== Protein kinase Yak1 (prk-2), Neurospora crassa ==

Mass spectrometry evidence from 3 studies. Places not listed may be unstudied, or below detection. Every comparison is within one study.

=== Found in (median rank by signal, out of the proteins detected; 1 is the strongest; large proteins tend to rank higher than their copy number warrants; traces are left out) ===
* mycelium | rank 1200 of 3600 (1 study)
* cultured cells | rank 1300 of 3200 (2 studies, 1100 to 1500)
* conidia | rank 1800 of 3600 (1 study)